## Elongation factor Ts 1, mitochondrial (Tc00.1047053503811.60) in Trypanosoma cruzi

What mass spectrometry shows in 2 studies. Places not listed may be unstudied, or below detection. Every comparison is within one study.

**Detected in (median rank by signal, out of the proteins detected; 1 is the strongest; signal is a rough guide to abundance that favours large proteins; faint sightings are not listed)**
- epimastigotes [#1000 of 7500 (1 study)]
- cultured cells [#1200 of 1900 (1 study)]
- trypomastigotes [#1500 of 3400 (1 study)]
- amastigotes [#2400 of 4700 (1 study)]